PI 14:0_18:1

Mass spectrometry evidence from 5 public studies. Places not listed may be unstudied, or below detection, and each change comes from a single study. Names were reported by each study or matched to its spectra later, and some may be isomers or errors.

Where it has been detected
- bulb (Allium sativum)	1 study
- fruit (Fragaria x ananassa)	1 study
- tongue (Homo sapiens)	1 study
- MDA-MB-231 cells (Homo sapiens)	1 study
- leaf (Lactuca sativa)	1 study
- liver (Mus musculus)	1 study
- KPC cells (Mus musculus)	1 study
- spleen (Myotis lucifugus)	1 study
- spleen (Myotis lucifugus with Pseudogymnoascus destructans)	1 study
- leaf (Ocimum basilicum)	1 study